**Beta-2-glycoprotein 1 (APOH) in Macaca mulatta [F6UM69]**

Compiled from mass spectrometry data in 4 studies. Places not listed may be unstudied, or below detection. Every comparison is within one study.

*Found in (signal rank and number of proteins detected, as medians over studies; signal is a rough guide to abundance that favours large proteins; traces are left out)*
seminal plasma | rank 100 of 1600 (1 study)
aqueous humor | rank 35 of 170 (1 study)
aortic arch | rank 410 of 4800 (1 study)
skin of back | rank 660 of 5300 (1 study)
kidney | rank 890 of 5900 (1 study)
lung | rank 1200 of 6200 (1 study)
ileocecum | rank 1100 of 5300 (1 study)
cecum | rank 1600 of 6500 (1 study)
frontal pole | rank 3600 of 6000 (1 study)

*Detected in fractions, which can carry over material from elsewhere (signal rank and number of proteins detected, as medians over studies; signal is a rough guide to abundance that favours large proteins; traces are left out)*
amniotic fluid, depleted of abundant proteins | rank 64 of 1300 (1 study)

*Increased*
aqueous humor of rhesus macaques with porcine corneal xenografts | rejection ongoing vs surviving non-rejected graft | 1.9-fold (n=5)

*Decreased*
albumin-depleted amniotic fluid from pregnant rhesus macaques | gestation day 110 vs day 85 | 1.4-fold (n=7)